# TGGT1_213030 (Clathrin light chain), Toxoplasma gondii

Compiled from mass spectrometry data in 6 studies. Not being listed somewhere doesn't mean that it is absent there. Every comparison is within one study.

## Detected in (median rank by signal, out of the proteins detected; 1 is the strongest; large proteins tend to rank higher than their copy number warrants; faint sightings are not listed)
- tachyzoites — no. 820 of 4400 (3 studies, 600 to 830)
- cultured cells — no. 900 of 2600 (1 study)

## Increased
- cultured human cells; Toxoplasma gondii infection vs uninfected: quantified only in infected (n=6)

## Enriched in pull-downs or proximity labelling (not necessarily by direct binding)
- streptavidin pull-downs of biotinylated proteins from Toxoplasma gondii RH tachyzoites; TgTEP-TurboID vs wild type, 30 min biotin: quantified only in TgTEP-TurboID 30 min (n=3)